## Drosophila melanogaster Dmel\CG31087, Uncharacterized protein, isoform A

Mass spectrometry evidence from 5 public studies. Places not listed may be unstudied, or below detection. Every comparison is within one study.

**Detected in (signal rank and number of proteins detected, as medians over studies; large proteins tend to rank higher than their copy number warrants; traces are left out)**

midgut — rank 460 of 2400 (1 study)
prepupa — rank 1100 of 6900 (1 study)
flight muscle — rank 700 of 2200 (1 study)
larva — rank 1200 of 5100 (2 studies, 1100 to 1300)

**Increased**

P. entomophila infection (6 h) vs uninfected [dissected guts of adult male Drosophila melanogaster]: 2.5-fold (n=5)
P. entomophila infection (16 h) vs uninfected [dissected guts of adult male Drosophila melanogaster]: 3.5-fold (n=5)
P. entomophila infection (16 h) vs uninfected [dissected guts of adult female Drosophila melanogaster]: 3.3-fold (n=5)